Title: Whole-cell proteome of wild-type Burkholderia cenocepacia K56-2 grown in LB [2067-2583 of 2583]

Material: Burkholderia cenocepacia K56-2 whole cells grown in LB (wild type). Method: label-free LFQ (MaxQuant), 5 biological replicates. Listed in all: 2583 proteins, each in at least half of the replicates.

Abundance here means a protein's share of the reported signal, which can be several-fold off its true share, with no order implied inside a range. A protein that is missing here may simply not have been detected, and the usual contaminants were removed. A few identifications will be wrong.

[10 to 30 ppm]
Gene name	Description
acpS1	Holo-[acyl-carrier-protein] synthase
amiC	Aliphatic amidase expression-regulating protein
apt	Adenine phosphoribosyltransferase
araG	L-arabinose ABC transporter ATP-binding protein
arr	Rifampin ADP-ribosyl transferase
BCAL0016	Branched-chain amino acid ABC transporter ATP-binding protein
BCAL0054	MerR family regulatory protein
BCAL0057	Small-conductance mechanosensitive channel
BCAL0111	protein O-GlcNAc transferase
BCAL0137	DUF2844 domain-containing protein
BCAL0187	DUF2239 family protein
BCAL0199	Lipoprotein
BCAL0358	Aminopeptidase
BCAL0359	Lipoprotein
BCAL0369	Amino acid permease
BCAL0378	Hydrolase
BCAL0413	Uncharacterized protein
BCAL0438	DNA-3-methyladenine glycosylase II
BCAL0455	Hydrolase
BCAL0475	6-carboxy-5,6,7,8-tetrahydropterin synthase
BCAL0481	Cell shape-determining protein MreC
BCAL0494	TetR family regulatory protein
BCAL0532	XdhC family protein
BCAL0537	Endonuclease/exonuclease/phosphatase family protein
BCAL0541	FAD dependent oxidoreductase
BCAL0554	5-formyltetrahydrofolate cyclo-ligase
BCAL0602	MerR family regulatory protein
BCAL0616	Class I SAM-dependent methyltransferase
BCAL0617	Uncharacterized protein
BCAL0647	Glutathione S-transferase
BCAL0698	ABC transporter ATP-binding protein
BCAL0717	Acyl-CoA dehydrogenase
BCAL0796	4Fe-4S ferredoxin
BCAL0871	HIT domain-containing protein
BCAL0877	Methyltransferase
BCAL0881	dATP pyrophosphohydrolase
BCAL0905	Uncharacterized protein
BCAL0952	Two-component regulatory system, response regulator protein
BCAL1039	ABC transporter ATP-binding membrane protein
BCAL1041	Membrane protein
BCAL1045	Periplasmic ligand binding lipoprotein
BCAL1058	AraC family regulatory protein
BCAL1086	Lipoprotein
BCAL1095	Membrane protein
BCAL1162	TetR family regulatory protein
BCAL1182	TetR family regulatory protein
BCAL1216	NAD(P)-binding domain-containing protein
BCAL1237	LysR family regulatory protein
BCAL1249	PHB depolymerase
BCAL1279	Exported protein
BCAL1352	Exported protein
BCAL1354	PAAR domain-containing protein
BCAL1392	Cellulose biosynthesis protein BcsE
BCAL1394	Exported protein
BCAL1396	Membrane protein
BCAL1414	Hydrolase
BCAL1438	Transcriptional regulatory protein
BCAL1445	histidine kinase
BCAL1450	adenosylhomocysteine nucleosidase
BCAL1474	Dehydrogenase
BCAL1513	MarR family regulatory protein
BCAL1522	Exported heme utilisation related protein
BCAL1544	Acetyltransferase
BCAL1597	Hypothetical phage protein
BCAL1721	Transcriptional regulator
BCAL1761	MarR family regulatory protein
BCAL1795	ATP-ase
BCAL1797	AnsC family regulatory protein
BCAL1800	DUF3022 domain-containing protein
BCAL1804	Major Facilitator Superfamily protein
BCAL1817	Transcriptional regulatory protein
BCAL1845	Membrane protein
BCAL1867	ATP-dependent DNA helicase-related protein
BCAL1921	Globin
BCAL1929	Undecaprenyl phosphate-alpha-4-amino-4-deoxy-l-arabinose arabinosy transferase
BCAL1959	Mechanosensitive ion channel protein
BCAL1963	DNA polymerase
BCAL1980	Acyl-CoA synthetase
BCAL1988	D-amino acid dehydrogenase small subunit
BCAL2025	Uncharacterized protein
BCAL2039	2-oxo-4-hydroxy-4-carboxy-5-ureidoimidazoline decarboxylase
BCAL2070	Coenzyme Q-binding protein COQ10 START domain-containing protein
BCAL2114	Type-4 uracil-DNA glycosylase
BCAL2171	YrdC-like domain-containing protein
BCAL2172	Phosphoesterase
BCAL2182	AB hydrolase-1 domain-containing protein
BCAL2196	Iron-binding protein IscA
BCAL2199	Transcriptional regulator protein
BCAL2200	protein-tyrosine-phosphatase
BCAL2221	Prolyl oligopeptidase
BCAL2230	ATP-dependent helicase
BCAL2407	Glycosyltransferase
BCAL2424	Electron transport-related protein
BCAL2431	VWA domain-containing protein
BCAL2473	Lipoprotein
BCAL2633	DNA-binding protein
BCAL2636	Fimbriae chaperone
BCAL2677	Lipopolysaccharide export system permease protein LptF
BCAL2774	Methylated-DNA--protein-cysteine methyltransferase
BCAL2796	Benzoylformate decarboxylase
BCAL2814	ABC transporter ATP-binding protein
BCAL2818	Sugar kinase protein
BCAL2924	NUDIX hydrolase
BCAL3017	Exported protein
BCAL3092	Exported protein
BCAL3095	Uncharacterized protein
BCAL3097	Rhodanese domain-containing protein
BCAL3158	Uncharacterized protein
BCAL3162	Uncharacterized protein
BCAL3167	Exported protein
BCAL3199	Thioesterase
BCAL3239	Glucosyltransferase
BCAL3360	LysR family regulatory protein
BCAL3382	GntR family regulatory protein
BCAL3394	Exported ribonuclease
BCAL3450	8-oxo-dGTP diphosphatase
BCAL3510	LysR family regulatory protein
BCAM0369	AnsC family regulatory protein
BCAM0396	LysR family regulatory protein
BCAM0407	Porin
BCAM0514	TetR family regulatory protein
BCAM0526	Pyridoxamine 5'-phosphate oxidase family protein
BCAM0623	Two-component regulatory system, response regulator protein
BCAM0649	LysR family regulatory protein
BCAM0697	Hydrolase
BCAM0698	FAD dependent oxidoreductase
BCAM0714	Transcriptional activator protein IrlR
BCAM0716	Exported protein
BCAM0782	Prolidase
BCAM0814	Membrane protein
BCAM0871	Transcriptional regulator
BCAM0875	Uncharacterized protein
BCAM0879	glutathione transferase
BCAM0896	Organic hydroperoxide resistance protein
BCAM0914	Exported protein
BCAM0924	Two-component regulatory system, response regulator protein
BCAM1040	Hypothetical phage protein
BCAM1286	Betaine/carnitine/choline family transporter
BCAM1290	RpiR-family transcriptional regulator
BCAM1359	Efflux pump/antiporter
BCAM1397A	Squalene/phytoene synthase
BCAM1462	Short chain dehydrogenase
BCAM1463	GntR family regulatory protein
BCAM1465	Exported protein
BCAM1489	Penicillin-binding protein
BCAM1502	DUF3562 domain-containing protein
BCAM1572	Methyl-accepting chemotaxis protein
BCAM1789	Esterase
BCAM1797	Ion channel protein
BCAM1808	Acetyltransferase
BCAM1821	Tautomerase
BCAM1861	Calcineurin-like phosphoesterase
BCAM1973	ABC transporter, substrate-binding protein
BCAM1982	Neutral zinc metallopeptidase
BCAM2005	Membrane protein
BCAM2053	LigA protein
BCAM2106	Non-heme chloroperoxidase
BCAM2178	Isochorismatase
BCAM2211	Sigma-54 activated regulatory protein
BCAM2357	Alpha/beta hydrolase
BCAM2380	D-isomer specific 2-hydroxyacid dehydrogenase
BCAM2410	Quaternary amine transport ATP-binding protein
BCAM2423	DUF2827 domain-containing protein
BCAM2424	Methyltransferase FkbM domain-containing protein
BCAM2446	Gram-negative porin
BCAM2461	Inosine-uridine preferring nucleoside hydrolase
BCAM2463	Membrane protein
BCAM2474	Rubredoxin
BCAM2512	Probable 5-dehydro-4-deoxyglucarate dehydratase
BCAM2560	GntR family regulatory protein
BCAM2609	Exported protein
BCAM2691	Alpha-methylacyl-CoA racemase
BCAM2716	Citrate transporter
BCAM2718	Lipoprotein
BCAM2752	NAD dependent epimerase/dehydratase family protein
BCAM2777	LysR family regulatory protein
BCAM2782	Acetyltransferase protein
BCAM2784	Aminotransferase
BCAM2813	ATP-dependent protease
BCAS0084	TetR family regulatory protein
BCAS0139	GntR family regulatory protein
BCAS0182	DUF3224 domain-containing protein
BCAS0193	Dehydrogenase
BCAS0253	2-dehydropantoate 2-reductase
BCAS0257	Acetyltransferase
BCAS0375	Aspartate aminotransferase
BCAS0407	Helicase
BCAS0580	PIN domain-containing protein
BCAS0597	DeoR family regulatory protein
BCAS0694	Carboxymuconolactone decarboxylase family protein
BCAS0716	Restriction endonuclease
BCAS0733	dihydrouracil dehydrogenase (NAD(+))
BCAS0736	TetR family regulatory protein
BCAS0746	Metal dependent phosphohydrolase
BCAS0750	Exported protein
BCAS0758	Uncharacterized protein
BceJ2315_57450	UPF0145 protein BceJ2315_57450
cheZ	Protein phosphatase CheZ
cobA	uroporphyrinogen-III C-methyltransferase
cobI	Precorrin-2 C(20)-methyltransferase
cobM	Precorrin-4 C11-methyltransferase
dtd	D-aminoacyl-tRNA deacylase
dusA	tRNA-dihydrouridine(20/20a) synthase
eutB	Ethanolamine ammonia-lyase large subunit
fdhD	Sulfur carrier protein FdhD
fdsG	NAD-dependent formate dehydrogenase gamma subunit
flgE1	Flagellar hook protein FlgE
fliA	RNA polymerase sigma factor FliA
fliM	Flagellar motor switch protein FliM
folE2	GTP cyclohydrolase FolE2
ftsB	Cell division protein FtsB
glcF	Glycolate oxidase iron-sulfur subunit
glcG	GlcG protein
gloB	Hydroxyacylglutathione hydrolase
greB	Transcription elongation factor GreB
hisM	Histidine/lysine/arginine/ornithine transport system permease protein HisM
hmpA	Flavohemoprotein
hmuS	Hemin ABC transport system protein
kdpD	histidine kinase
kdpE	Two-component regulatory system, response regulator protein KdpE
lipB	Octanoyltransferase
lrp	Leucine-responsive regulatory protein
maiA	Maleate isomerase
metW	Methionine biosynthesis protein MetW
mgsA	Methylglyoxal synthase
moaE	Molybdopterin synthase catalytic subunit
mrdA	Peptidoglycan D,D-transpeptidase MrdA
nrdR	Transcriptional repressor NrdR
orbE	Ornibactin biosynthesis ABC transport protein
pBCA017	Zeta toxin domain-containing protein
pcaB	3-carboxy-cis,cis-muconate cycloisomerase
phoB	Phosphate regulon transcriptional regulatory protein PhoB
prfA	Peptide chain release factor 1
ptsH	Phosphocarrier protein HPr
puuA	Gamma-glutamylputrescine synthetase
rimI	[Ribosomal protein bS18]-alanine N-acetyltransferase
scpA	Segregation and condensation protein A
selB	Selenocysteine-specific elongation factor
speB	Agmatinase
speE	Polyamine aminopropyltransferase
tadA	tRNA-specific adenosine deaminase
tag	DNA-3-methyladenine glycosylase I
trmD	tRNA (guanine-N(1)-)-methyltransferase
xdhA	Xanthine dehydrogenase
xenB	Xenobiotic reductase
xseA	Exodeoxyribonuclease 7 large subunit

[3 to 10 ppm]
Gene	Protein name
aat	Leucyl/phenylalanyl-tRNA--protein transferase
acoR	Acetoin catabolism regulatory protein
BCAL0007	histidine kinase
BCAL0015	Branched-chain amino acid ABC transporter ATP-binding protein
BCAL0022	Branched-chain amino acid ABC transporter ATP-binding membrane protein
BCAL0029	ATP synthase protein I AtpI
BCAL0067	ADP-heptose--LPS heptosyltransferase
BCAL0142	Flagellar biosynthesis protein FlhF
BCAL0268	Cytochrome c biogenesis protein
BCAL0344	Type VI secretion system protein TssE
BCAL0346	Type VI secretion system protein TssG
BCAL0364	TetR family regulatory protein
BCAL0395	Adenylate cyclase
BCAL0435	YaeQ family protein
BCAL0450	Phosphonoacetate hydrolase
BCAL0488	Alcohol dehydrogenase
BCAL0543	Major Facilitator Superfamily protein
BCAL0600	Glutamine synthetase
BCAL0625	LysR family regulatory protein
BCAL0669	YchJ-like middle NTF2-like domain-containing protein
BCAL0697	Membrane protein
BCAL0778	N-acetylglucosamine-6-phosphate deacetylase
BCAL0779	Phosphosugar-binding protein
BCAL0781	Phosphotransferase system, IIbc component
BCAL0819	Sodium/hydrogen exchanger family protein
BCAL0824	Membrane protein
BCAL0862	MarR family regulatory protein
BCAL0927	Exported protein
BCAL0946	LysR family regulatory protein
BCAL0949	Phage-related integrase
BCAL0964	DUF2946 family protein
BCAL0985	Rieske iron-sulphur protein
BCAL1024	ParD-like antitoxin of type II ParDE toxin-antitoxin system
BCAL1030	Pirin-like protein
BCAL1099	Release factor
BCAL1108	DNA-binding protein
BCAL1112	Phosphodiesterase
BCAL1192	DNA-binding protein
BCAL1225	Aminohydrolase
BCAL1256	Methyltransferase
BCAL1291	Membrane protein
BCAL1294	Uncharacterized protein
BCAL1333	Acyl-CoA dehydrogenase
BCAL1335	PadR family regulatory protein
BCAL1337	Membrane protein
BCAL1353	Membrane protein
BCAL1362	Type VI secretion system tip protein VgrG
BCAL1366	T6SS Phospholipase effector Tle1-like catalytic domain-containing protein
BCAL1374	Glyoxalase/bleomycin resistance protein/dioxygenase superfamily protein
BCAL1375	Flavin reductase family protein
BCAL1419	Phosphatase
BCAL1434	Myo-inositol catabolism protein
BCAL1453	Fusaric acid resistance transport protein
BCAL1462	Flavoprotein WrbA
BCAL1501	LysR family regulatory protein
BCAL1527	Flp type pilus assembly protein
BCAL1533	Lipoprotein
BCAL1549	Sugar ABC transport system, membrane protein
BCAL1595	DNA-binding phage protein
BCAL1636	phospholipase D
BCAL1703	Metallo peptidase, subfamily M20D
BCAL1732	MarR family regulatory protein
BCAL1751	Glyoxalase/bleomycin resistance protein/dioxygenase superfamily protein
BCAL1791	YbaK/aminoacyl-tRNA synthetase-associated domain-containing protein
BCAL1809	Transport-related, membrane protein
BCAL1854	Exported protein
BCAL1859	Bacterial bifunctional deaminase-reductase C-terminal domain-containing protein
BCAL1904	Zinc-dependent peptidase
BCAL1938	Cysteine peptidase, family C40
BCAL1948	LysR family regulatory protein
BCAL1968	Acetyltransferase
BCAL1978	Nicotinamidase
BCAL1984	BolA-like protein
BCAL2030	5-hydroxyisourate hydrolase
BCAL2043	GntR family regulatory protein
BCAL2119	Universal stress protein family protein
BCAL2170	Metallo peptidase, subfamily M50B
BCAL2173	Hydrolase
BCAL2188	Single-stranded-DNA-specific exonuclease RecJ
BCAL2249	Serine peptidase, family S33
BCAL2252	Deoxyribodipyrimidine photo-lyase
BCAL2266	Haloacid dehalogenase-like hydrolase
BCAL2281	Ferrichrome receptor
BCAL2297	Hemin uptake protein HemP
BCAL2314	LuxR superfamily regulatory protein
BCAL2319	PIN domain-containing protein
BCAL2361	Membrane protein
BCAL2362	Exported protein
BCAL2372	Alanyl-tRNA synthetase
BCAL2402	LPS biosynthesis-related protein
BCAL2427	DUF1841 family protein
BCAL2485	Iron-sulphur cluster binding electron transport protein
BCAL2639	Hydrolase
BCAL2674	DUF2486 family protein
BCAL2679	Cobaltochelatase
BCAL2707	Transport system permease protein
BCAL2745	CoA transferase family protein
BCAL2771	Cys-tRNA(Pro)/Cys-tRNA(Cys) deacylase
BCAL2784	DUF72 domain-containing protein
BCAL2811	Sorbitol dehydrogenase
BCAL2904	DUF4088 family protein
BCAL2910	ArsR family regulatory protein
BCAL2939	Monoacylglycerol lipase
BCAL2962	Uncharacterized protein
BCAL2970	Hypothetical phage protein
BCAL2971	Hypothetical phage protein
BCAL2974	Membrane protein
BCAL3003	Uncharacterized protein
BCAL3005	DNA-directed DNA polymerase
BCAL3074	(S)-ureidoglycine aminohydrolase cupin domain-containing protein
BCAL3088	LysR family regulatory protein
BCAL3143	Scaffold protein FimL second domain-containing protein
BCAL3169	LysR family regulatory protein
BCAL3368	Regulatory protein
BCAL3409	IclR family regulatory protein
BCAL3417	UDP-N-acetylmuramate--alanine ligase
BCAL3431	Exported protein
BCAL3477	Catalase-related peroxidase
BCAL3488	Ergothioneine biosynthesis protein EgtB
BCAL3514	Outer membrane efflux protein
BCAM0048	LysR family regulatory protein
BCAM0111	Two-component regulatory system, response regulator protein
BCAM0157	Exported protein
BCAM0286	Alcohol dehydrogenase
BCAM0310	Vitamin B12-dependent ribonucleotide reductase
BCAM0315	Exported protein
BCAM0412a	LysR family regulatory protein
BCAM0469	Aldehyde dehydrogenase
BCAM0485	LacI family regulatory protein
BCAM0489	MerR family regulatory protein
BCAM0515	Glutathione S-transferase
BCAM0583	AraC family regulatory protein
BCAM0624	DUF4157 domain-containing protein
BCAM0626	DNA-binding protein
BCAM0632	Acetyl transferase-GNAT family
BCAM0640	Short-chain dehydrogenase
BCAM0713	Cobalt-zinc-cadmium resistance efflux system transporter protein
BCAM0755	Glycosyltransferase
BCAM0765	Aldose epimerase family protein
BCAM0819	Na+/H+ antiporter
BCAM0831	ABC transporter ATP-binding membrane protein
BCAM0876	RES domain-containing protein
BCAM0886	LysR family regulatory protein
BCAM0894	Poly(3-hydroxyalkanoate) depolymerase C
BCAM0897	MarR family regulatory protein
BCAM0929	Exported protein
BCAM0939	protein acetyllysine N-acetyltransferase
BCAM0942	Exported protein
BCAM0954	Binding-protein-dependent transport system protein
BCAM1016	Ribonuclease
BCAM1068	Exported phage protein
BCAM1081	Hypothetical phage protein
BCAM1211	Cysteine peptidase/transferase, family C45
BCAM1213	Membrane protein
BCAM1215	Exported protein
BCAM1257	MerR family regulatory protein
BCAM1296	Peptidase
BCAM1351	Regulatory protein
BCAM1376	Porin
BCAM1434	Regulatory protein
BCAM1435	Hydrolase
BCAM1446	LysR family regulatory protein
BCAM1464	Cytoplasmic protein
BCAM1486	GntR family regulatory protein
BCAM1511	Uncharacterized protein
BCAM1557	Membrane protein
BCAM1716	LacI family regulatory protein
BCAM1755	GntR family regulatory protein
BCAM1786	LysR family regulatory protein
BCAM1810	Cold shock-like protein CspA
BCAM1831	Cyclase
BCAM1839	Endoribonuclease
BCAM1840	Acetyltransferase
BCAM1883	Hypothetical phage protein
BCAM1978	Aminotransferase class-III
BCAM1984	LysR family regulatory protein
BCAM2038	Oxidoreductase
BCAM2072	Haloacid dehydrogenase hydrolase
BCAM2105	MerR family regulatory protein
BCAM2137	LysR family regulatory protein
BCAM2160	Two-component regulatory system, response regulator protein
BCAM2175	Two-component regulatory system, response regulator protein
BCAM2246	LysR family regulatory protein
BCAM2277	FMN-dependent dehydrogenase
BCAM2317	Exported protein
BCAM2324	4-vinyl reductase 4VR domain-containing protein
BCAM2435	MarR family regulatory protein
BCAM2452	Two-component regulatory system, response regulator protein
BCAM2473	DeoR family regulatory protein
BCAM2534	Two-component regulatory system, Fis/response regulator protein
BCAM2592	IclR family regulatory protein
BCAM2625	Uncharacterized protein
BCAM2649	HTH-type transcriptional regulator
BCAM2652	TetR family regulatory protein
BCAM2669	LysR family regulatory protein
BCAM2674	Cytochrome oxidase subunit I
BCAM2705	Zinc finger CGNR domain-containing protein
BCAM2723	Outer membrane porin protein
BCAM2742	4,5-dioxygenase
BCAM2794	MarR family regulatory protein
BCAM2795	SMP-30/Gluconolactonase/LRE-like region domain-containing protein
BCAM2815	2-nitropropane dioxygenase
BCAM2824	Two-component regulatory system, response regulator protein
BCAS0086	Exported lipase
BCAS0123	Transcriptional regulator
BCAS0175	Hydrolase
BCAS0252	DJ-1/PfpI family protein
BCAS0258	GntR family regulatory protein
BCAS0325	Periplasmic solute-binding protein
BCAS0373	LacI family regulatory protein
BCAS0402	LysR family regulatory protein
BCAS0605	NmrA-like family protein
BCAS0669	Uncharacterized protein
BCAS0693	Monooxygenase
BCAS0704	Short-chain dehydrogenase/oxidoreductase
BCAS0734	Pyridine nucleotide-disulphide oxidoreductase family protein
BCAS0770	LysR family regulatory protein
BceJ2315_22780	UPF0246 protein BceJ2315_22780
bcsZ	Glucanase
bpeR	TetR family regulatory protein
bpt	Aspartate/glutamate leucyltransferase
cepR	N-acylhomoserine lactone dependent regulatory protein CepR
cheD	Probable chemoreceptor glutamine deamidase CheD
cobC	threonine-phosphate decarboxylase
cobD	Cobalamin biosynthesis protein CobD
cysH	Adenosine 5'-phosphosulfate reductase
dkgB	2,5-diketo-d-gluconic acid reductase
EPZ86210.1	
EPZ87193.1	
EPZ90169.1	
flgI	Flagellar P-ring protein
flgK	Flagellar hook-associated protein 1
fliO	Flagellar protein
ftsL	Cell division protein FtsL
glxR	2-hydroxy-3-oxopropionate reductase
gspF	Type II secretion system protein F
hchA	Chaperone protein HchA
kdgR	Transcriptional regulator KdgR
lifO	Lipase chaperone
mdtB	Multidrug resistance protein MdtB
mnmC	tRNA 5-methylaminomethyl-2-thiouridine biosynthesis bifunctional protein MnmC
moaA1	GTP 3',8-cyclase
mutY	Adenine DNA glycosylase
nth	Endonuclease III
nuoH	NADH-quinone oxidoreductase subunit H
ohR	Organic hydroperoxide resistance protein
orbK	Ornibactin biosynthesis protein
pBCA012	Methyltransferase FkbM domain-containing protein
pcaK	4-hydroxybenzoate transporter
rnpA	Ribonuclease P protein component
rppH	RNA pyrophosphohydrolase
thiO	Thiamine biosynthesis oxidoreductase ThiO
tkrA	Glyoxylate/hydroxypyruvate reductase B
ubiX	Flavin prenyltransferase UbiX
vapC	Ribonuclease VapC
wbiG	Nucleotide sugar epimerase/dehydratase
wbxA	Glycosyltransferase

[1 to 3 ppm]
Gene name	Name
ackA	Acetate kinase
BCAL1577	Hypothetical phage protein
BCAL3163	Nucleotidyltransferase
BCAM0740	ATP--cob(I)alamin adenosyltransferase
BCAM0874	Periplasmic solute-binding protein
BCAM0898	Membrane protein
BCAM1393	LysR family regulatory protein
BCAM1406	LacI family regulatory protein
BCAM1608	Catabolic dehydrogenase
BCAM2454	FMN-binding protein
BCAS0091	Pirin family protein
potE	Putrescine transporter

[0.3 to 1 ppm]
Symbol	Protein name
BCAL3156	Periplasmic lysine-arginine-ornithine-binding protein
BCAL3157	Ornithine cyclodeaminase